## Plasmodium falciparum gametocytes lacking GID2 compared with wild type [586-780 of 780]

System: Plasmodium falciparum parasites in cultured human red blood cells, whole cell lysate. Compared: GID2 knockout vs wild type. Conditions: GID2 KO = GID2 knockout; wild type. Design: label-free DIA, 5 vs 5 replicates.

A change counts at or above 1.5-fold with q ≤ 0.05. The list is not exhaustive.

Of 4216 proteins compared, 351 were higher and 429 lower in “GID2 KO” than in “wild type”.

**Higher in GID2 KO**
gene	protein id	description	fold change	consistent replicates
PF3D7_0815800	Q8IAZ5	Vacuolar protein sorting-associated protein 9, putative	1.6-fold	5/5
PF3D7_1459600	Q8IKN5	ENTH domain-containing protein	1.6-fold	5/5
PF3D7_1017300.1	C6S3C8	Golgi re-assembly stacking protein 1	1.6-fold	5/5
PF3D7_1432500	Q8ILD7	RNA methyltransferase, putative	1.6-fold	5/5
PF3D7_0727900	Q8IBH8	3'-5' exonuclease domain-containing protein	1.6-fold	5/5
PF3D7_0928300	C0H569	Uncharacterized protein	1.6-fold	5/5
PF3D7_1325400	Q8IE65	Malaria antigen	1.6-fold	5/5
PF3D7_0520100	C0H4F2	Protein phosphatase PPM9, putative	1.6-fold	5/5
PF3D7_0105800	Q8I283	Cyclin-dependent kinases regulatory subunit	1.6-fold	5/5
PF3D7_1472200	A0A144A4T0	Histone deacetylase, putative	1.6-fold	5/5
PF3D7_1430600	Q8ILF8	Endonuclease/exonuclease/phosphatase family protein, putative	1.6-fold	4/5
PF3D7_0514900	Q8I3V9	Uncharacterized protein	1.6-fold	5/5
PF3D7_0619300	C6KT33	Uncharacterized protein	1.6-fold	5/5
PF3D7_0108300	Q8I259	Uncharacterized protein	1.6-fold	5/5
PF3D7_1205100	Q8I5Z4	O-phosphoseryl-tRNA(Sec) selenium transferase	1.6-fold	5/5
PF3D7_0715200	Q8IBU8	Uncharacterized protein	1.6-fold	5/5
PF3D7_1318300	Q8IED3	Uncharacterized protein	1.6-fold	5/5
PF3D7_1231600	Q8I5A4	Pre-mRNA-splicing factor ATP-dependent RNA helicase PRP2, putative	1.6-fold	5/5
PF3D7_1241800	Q8I511	ATP-dependent RNA helicase DBP9, putative	1.6-fold	5/5
PF3D7_1221400	Q8I5J9	Inner membrane complex protein 1h, putative	1.6-fold	4/5
PF3D7_1329100	Q8IE50	Myosin F, putative	1.6-fold	5/5
PF3D7_0821300	Q8IB47	ATP-dependent RNA helicase DHX36, putative	1.6-fold	5/5
PF3D7_0212400	O96204	Uncharacterized protein	1.6-fold	5/5
PF3D7_1349600	A0A5K1K8Z5	Uncharacterized protein	1.6-fold	4/5
PF3D7_1019000	Q8IJL2	Eukaryotic translation initiation factor 2A	1.6-fold	5/5
PF3D7_1113700	Q8IIM5	Glyoxalase I	1.6-fold	5/5
PF3D7_0722100	Q8I6Z3	Protein pelota homolog	1.6-fold	5/5
PF3D7_1005500	A0A143ZY29	Regulator of nonsense transcripts 1, putative	1.6-fold	5/5
PF3D7_0417800	Q8I1Q9	Cdc2-related protein kinase 1	1.6-fold	5/5
PF3D7_0803700	Q8IAN7	Tubulin gamma chain	1.6-fold	5/5
PF3D7_0829100	C0H4Y8	Coiled-coil domain-containing protein 124, putative	1.6-fold	5/5
PF3D7_1409900	Q8ILZ6	Phosphatidate cytidylyltransferase	1.6-fold	5/5
PF3D7_1446300	Q8IL10	Uncharacterized protein	1.6-fold	5/5
PF3D7_1106700	Q8IIT6	DNA replication ATP-dependent helicase/nuclease DNA2, putative	1.6-fold	5/5
PF3D7_0403200	Q8I1Z8	Pre-mRNA splicing factor, putative	1.6-fold	5/5
PF3D7_1123000	Q8IID3	SANT domain-containing protein	1.6-fold	5/5
PF3D7_0815500	Q8IAZ2	Uncharacterized protein	1.6-fold	5/5
PF3D7_0724700	C0H4P2	Uncharacterized protein	1.6-fold	5/5
PF3D7_1021800	A0A143ZXM2	Schizont egress antigen-1	1.6-fold	5/5
PF3D7_1148700	Q8IHN7	PRESAN domain-containing protein	1.5-fold	5/5
PF3D7_1473100	Q8IKA7	GTPase-activating protein, putative	1.5-fold	5/5
PF3D7_1474300	Q8IK95	DNA repair metallo-beta-lactamase protein, putative	1.5-fold	5/5
PF3D7_0606600	C6KSR4	WD repeat-containing protein	1.5-fold	5/5
PF3D7_1236200	Q8I561	Vacuolar import/degradation Vid27 C-terminal domain-containing protein	1.5-fold	5/5
PF3D7_0315200	O97267	Circumsporozoite- and TRAP-related protein	1.5-fold	5/5
PF3D7_1358600	A0A5K1K8I4	Zinc finger protein, putative	1.5-fold	5/5
PF3D7_1130000	Q8II63	Phosphoacetylglucosamine mutase, putative	1.5-fold	5/5
PF3D7_1105500	Q8I714	Centrin-4	1.5-fold	5/5
PF3D7_1337400	A0A5K1K8V2	Zinc finger protein, putative	1.5-fold	5/5
PF3D7_0319500	O97318	RNA-binding protein, putative	1.5-fold	5/5
PF3D7_0725300	Q8IBJ8	WD repeat-containing protein	1.5-fold	5/5
PF3D7_0420100	Q8I1N8	Non-specific serine/threonine protein kinase	1.5-fold	5/5
PF3D7_1445400	Q8IL19	Protein serine/threonine kinase-1	1.5-fold	5/5
PF3D7_0925800	Q8I2Q1	Armadillo repeat protein, putative	1.5-fold	5/5
PF3D7_1120400	Q8IIG3	Alpha/beta hydrolase fold domain containing protein, putative	1.5-fold	5/5
PF3D7_1347100	Q8IDM7	DNA topoisomerase	1.5-fold	5/5
PF3D7_0813500	Q8IAX1	PUB domain-containing protein, putative	1.5-fold	5/5
PF3D7_1249300	Q8I4U1	Protein phosphatase PPM4, putative	1.5-fold	5/5
PF3D7_1354300	Q8IDF8	Putative rRNA methyltransferase	1.5-fold	5/5
PF3D7_0214300	O96223	Uncharacterized protein	1.5-fold	5/5
PF3D7_1225500	Q8I5G2	Small subunit rRNA processing factor, putative	1.5-fold	5/5
PF3D7_1355800	C0H5I5	Splicing factor subunit	1.5-fold	5/5
PF3D7_1359500	C0H5J1	Uncharacterized protein	1.5-fold	5/5
PF3D7_1209600	Q8I5V3	Hydroxymethylbilane synthase	1.5-fold	5/5
PF3D7_1307800	Q8IEN7	FHA domain-containing protein, putative	1.5-fold	5/5
PF3D7_0504000	Q8I461	Cation transporting P-ATPase	1.5-fold	5/5
PF3D7_0406700	C0H492	KLRAQ domain-containing protein	1.5-fold	5/5
PF3D7_1022600	Q8IJH9	Kelch protein K10	1.5-fold	5/5
PF3D7_0802700	Q8IAM7	Uncharacterized protein	1.5-fold	5/5

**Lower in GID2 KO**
gene	accession	protein name	fold change	consistent replicates
PF3D7_1119900	Q8IIG8	Protein transport protein SEC16, putative	1.8-fold	5/5
PF3D7_1474800	Q8IK90	Proteasome subunit alpha type-1, putative	1.7-fold	5/5
PF3D7_1338700	A0A5K1K8M0	Uncharacterized protein	1.7-fold	5/5
PF3D7_0517600	Q8I3T2	F-actin-capping protein subunit beta	1.7-fold	4/4
PF3D7_0321200	O97321	GlcNAc-1-P transferase	1.7-fold	5/5
PF3D7_0318400	O77373	Uncharacterized protein	1.7-fold	5/5
PF3D7_0522400	C0H4F8	Chorein N-terminal domain-containing protein	1.7-fold	5/5
PF3D7_1353800	Q8IDG3	Proteasome subunit alpha type	1.7-fold	5/5
PF3D7_1306400	Q8IEQ1	26S protease regulatory subunit 10B, putative	1.7-fold	5/5
PF3D7_0206200	O96156	Pantothenate transporter	1.7-fold	5/5
PF3D7_0212200	O96202	Ribosomal protein L12, mitochondrial, putative	1.7-fold	5/5
PF3D7_0824200	C0H4X4	Uncharacterized protein	1.7-fold	5/5
PF3D7_1111100	Q8IIQ1	Replication factor C subunit 5, putative	1.7-fold	5/5
PF3D7_0202700	O96130	Octaprenyl pyrophosphate synthase	1.7-fold	5/5
PF3D7_1421300	Q8ILN7	Uncharacterized protein	1.7-fold	5/5
PF3D7_0909100	C0H528	Uncharacterized protein	1.7-fold	5/5
PF3D7_1113100	Q8IIN1	Protein tyrosine phosphatase	1.7-fold	4/5
PF3D7_0714100	Q8IBV6	MAATS1 domain-containing protein, putative	1.7-fold	5/5
PF3D7_1402300	Q8IM66	26S proteasome regulatory subunit RPN6	1.7-fold	5/5
PF3D7_1470900	Q8IKC9	Proteasome subunit beta	1.7-fold	5/5
PF3D7_1470400	Q8IKD4	Mitochondrial pyruvate carrier	1.7-fold	5/5
PF3D7_0803800	Q7K6A9	Proteasome subunit beta	1.7-fold	5/5
PF3D7_0807500	Q8IAR3	Proteasome subunit alpha type-6, putative	1.7-fold	5/5
PF3D7_1008400	Q8IJW0	26S protease regulatory subunit 4, putative	1.7-fold	5/5
PF3D7_1020600	Q8IJJ6	Uncharacterized protein	1.7-fold	5/5
PF3D7_1029900	Q8IJA6	Origin recognition complex subunit 3	1.7-fold	5/5
PF3D7_0218000	O96260	Replication factor C subunit 2, putative	1.7-fold	5/5
PF3D7_1201700	Q8I628	Uncharacterized protein	1.7-fold	5/5
PF3D7_1425200	Q8ILL1	Enoyl-CoA hydratase, putative	1.7-fold	5/5
PF11_0455	Q8IHS4	Coiled-coil domain-containing protein PF3D7_1144200	1.7-fold	4/5
PF3D7_1234300	Q8I579	DNA polymerase II subunit 2	1.7-fold	5/5
PF3D7_1311500	Q8IEK3	26S protease regulatory subunit 7, putative	1.7-fold	5/5
PF3D7_0614900	C6KSZ0	Uncharacterized protein	1.7-fold	5/5
PF3D7_0828800	Q8IBB9	GPI-anchored micronemal antigen	1.7-fold	5/5
PF3D7_0904800	Q8I3A1	Replication protein A1, small	1.7-fold	5/5
PF3D7_0518300	A0A5K1K7U1	Proteasome subunit beta	1.7-fold	5/5
PF3D7_1403000	Q8IM61	Uncharacterized protein	1.7-fold	5/5
PF3D7_0728200	Q8IBH5	Actin-like protein, putative	1.7-fold	5/5
PF3D7_0308000	O77321	DNA polymerase delta small subunit, putative	1.7-fold	5/5
PF3D7_0108500	Q8I257	ELM2 domain-containing protein	1.7-fold	4/4
PF3D7_1130400	Q8II60	26S protease regulatory subunit 6A, putative	1.7-fold	5/5
PF3D7_1340800	Q8IDS8	Mitochondrial pyruvate carrier	1.7-fold	5/5
PF3D7_0625000.1	A0A143ZVB5	Sphingomyelin synthase 1, putative	1.7-fold	5/5
PF3D7_1359200	Q8IDB5	High mobility group protein B4, putative	1.7-fold	5/5
PF3D7_0618600	C6KT26	Rhomboid protease ROM10	1.7-fold	5/5
eIK1	Q8IL26	Eukaryotic translation initiation factor 2-alpha kinase 1	1.7-fold	5/5
PF3D7_1455400	Q8IKS4	Hemolysin III	1.7-fold	5/5
PF3D7_0727400	Q8IBI3	Proteasome subunit alpha type	1.7-fold	5/5
PF3D7_1012700	Q8IJR8	Protein-serine/threonine phosphatase	1.6-fold	5/5
PF3D7_0517400	Q8I3T4	FACT complex subunit	1.6-fold	5/5
PF3D7_0630600	C6KTE1	DUF4205 domain-containing protein	1.6-fold	5/5
PF3D7_1441400	Q8IL56	FACT complex subunit SSRP1	1.6-fold	5/5
PF3D7_1414700	Q8ILU9	Ubiquitin carboxyl-terminal hydrolase, putative	1.6-fold	2/2
PF3D7_1140200	Q8IHW3	Histone chaperone domain-containing protein	1.6-fold	5/5
PF3D7_1346100	Q8IDN6	Protein transport protein SEC61 subunit alpha	1.6-fold	5/5
PF3D7_0502500	Q8I475	Uncharacterized protein	1.6-fold	5/5
PF3D7_1329300	Q8IE52	Chromatin assembly factor 1 subunit B, putative	1.6-fold	5/5
PF3D7_1334100	A0A5K1K8V1	Origin recognition complex subunit 1	1.6-fold	5/5
PF3D7_0217000	O96251	Uncharacterized protein	1.6-fold	5/5
IscU	Q8IKT4	Iron-sulfur cluster assembly protein IscU	1.6-fold	5/5
PF3D7_1430800	Q8ILF6	PhIL1 interacting protein PIP3	1.6-fold	5/5
PF3D7_0907700	Q8I374	Proteasome activator 28 subunit beta, putative	1.6-fold	5/5
PF3D7_1403800	Q8IM56	Nuclear formin-like protein MISFIT, putative	1.6-fold	5/5
PF3D7_1421100	Q8ILN9	Uncharacterized protein	1.6-fold	5/5
PF3D7_1223500	A0A144A125	Uncharacterized protein	1.6-fold	5/5
PF3D7_1010200	Q8IJU3	DNA2/NAM7 helicase, putative	1.6-fold	5/5
PF3D7_0405800	Q8I1X0	Uncharacterized protein	1.6-fold	5/5
PF3D7_0806700	A0A143ZVL6	Uncharacterized protein	1.6-fold	5/5
PF3D7_0523400	Q8I3N0	DnaJ protein, putative	1.6-fold	5/5
PF3D7_1030500	Q8IJA0	26S proteasome regulatory subunit RPN9, putative	1.6-fold	5/5
K2	Q8IKI3	Potassium channel K2	1.6-fold	5/5
PF3D7_1326500	A0A5K1K847	Uncharacterized protein	1.6-fold	5/5
PF3D7_0206600	O96159	DNA-directed RNA polymerase subunit	1.6-fold	4/4
PF3D7_0312200	O77346	Tetratricopeptide repeat protein, putative	1.6-fold	5/5
PF07_0014	Q8IC32	Leucine-rich repeat and coiled-coil domain-containing protein PF3D7_0703800	1.6-fold	5/5
PF3D7_1450900	Q8IKW7	Acetyl-CoA acetyltransferase, putative	1.6-fold	5/5
PF3D7_1337500	A0A5K1K8Y0	Uncharacterized protein	1.6-fold	5/5
PF3D7_1119400	Q8IIH3	HECT-type E3 ubiquitin transferase	1.6-fold	5/5
PF3D7_0522900	Q8I3N4	Zinc finger protein, putative	1.6-fold	5/5
PF3D7_0821800	C0H4W6	Protein transport protein Sec61 subunit beta	1.6-fold	5/5
PF3D7_0802200	Q8IAM2	1-cys peroxiredoxin	1.6-fold	5/5
PF3D7_0501800	Q8I482	Protein HIRA	1.6-fold	5/5
PF3D7_1357600	C0H5I6	Uncharacterized protein	1.6-fold	4/4
PF3D7_1319400	A0A5K1K826	Uncharacterized protein	1.6-fold	5/5
PF3D7_0513500	Q8I3X2	Mitochondrial import inner membrane translocase subunit TIM16, putative	1.6-fold	5/5
PF3D7_1237100	Q8I552	Uncharacterized protein	1.6-fold	5/5
PF3D7_1469900	Q8IKD8	Protein MGET	1.6-fold	5/5
PF3D7_1130700	Q8II57	Structural maintenance of chromosomes protein 1, putative	1.6-fold	5/5
PF3D7_1353900	Q8IDG2	Proteasome subunit alpha type	1.6-fold	5/5
PF3D7_1345000	C0H5H2	RING-type domain-containing protein	1.6-fold	5/5
PF3D7_1452600	Q8IKV0	DCB domain-containing protein	1.6-fold	5/5
PF3D7_1237000	Q8I553	SUMO-activating enzyme subunit	1.6-fold	5/5
ORC1	Q8I615	Origin recognition complex subunit 1	1.6-fold	5/5
SUB2	Q8IHZ5	Subtilisin-like protease 2	1.6-fold	5/5
PF3D7_0523600	A0A5K1K8Q3	GINS subunit domain-containing protein	1.6-fold	5/5
PF3D7_1461100	Q8IKM1	Uncharacterized protein	1.6-fold	5/5
PF3D7_0826100	Q8IB94	HECT-like E3 ubiquitin ligase, putative	1.5-fold	5/5
PF3D7_0419200	Q8I1P5	Protein transport protein GOT1, putative	1.5-fold	5/5
PF3D7_1305000	Q8IER6	MCL1 domain-containing protein, putative	1.5-fold	5/5
PF3D7_0306400	O97245	Glycerol-3-phosphate dehydrogenase	1.5-fold	5/5
PF3D7_1115900	Q8IIK6	Palmitoyltransferase	1.5-fold	5/5
PF3D7_1359300	Q8IDB6	Exosome complex exonuclease RRP44	1.5-fold	5/5
PF3D7_0705900	C0H4L0	ATP synthase subunit C, putative	1.5-fold	5/5
PF3D7_0206000	O96154	DNA repair protein RAD2, putative	1.5-fold	5/5
PF3D7_0317000	O77396	Proteasome subunit alpha type-3, putative	1.5-fold	5/5
PF3D7_1003000	Q8IK06	Uncharacterized protein	1.5-fold	5/5
PF3D7_0810300	C0H4T6	Protein phosphatase PPM5, putative	1.5-fold	5/5
PF3D7_1118900	Q8IIH8	Uncharacterized protein	1.5-fold	5/5
PF3D7_1211300	Q8I5T7	DNA helicase	1.5-fold	5/5
PF3D7_0621100	C6KT49	Uncharacterized protein	1.5-fold	5/5
PF3D7_0508500	Q8I418	Guanidine nucleotide exchange factor	1.5-fold	5/5
PF3D7_1118200	Q8III6	Heat shock protein 90, putative	1.5-fold	5/5
PF3D7_1403100	C6S3H2	Condensin complex subunit 1, putative	1.5-fold	5/5
PF11_0213	Q8IIG1	Uncharacterized protein PF3D7_1120600	1.5-fold	5/5
PF3D7_1028700	Q8IJB7	Merozoite TRAP-like protein	1.5-fold	5/5
PF3D7_0917900	Q8I2X4	Heat shock protein 70	1.5-fold	5/5
PF3D7_0808100	C0H4T0	AP-3 complex subunit delta, putative	1.5-fold	5/5
PF3D7_1414000	Q8ILV5	26S proteasome regulatory subunit RPN13, putative	1.5-fold	5/5
PF3D7_1433500	Q8ILC8	DNA topoisomerase 2	1.5-fold	5/5
PF3D7_0318600	O77371	Cleavage and polyadenylation specificity factor, putative	1.5-fold	5/5
PF3D7_1203900	Q8I607	Ubiquitin-conjugating enzyme E2	1.5-fold	5/5
PF3D7_1308100	Q8IEN4	CCAAT-binding transcription factor, putative	1.5-fold	5/5
PF3D7_1204900	Q8I5Z6	Uncharacterized protein	1.5-fold	5/5
PF3D7_1329000	Q8IE49	DNA-directed RNA polymerase subunit	1.5-fold	5/5
PF3D7_0313600	O77337	Uncharacterized protein	1.5-fold	5/5
PF3D7_1338100	A0A5K1K9F3	26S proteasome regulatory subunit RPN3, putative	1.5-fold	5/5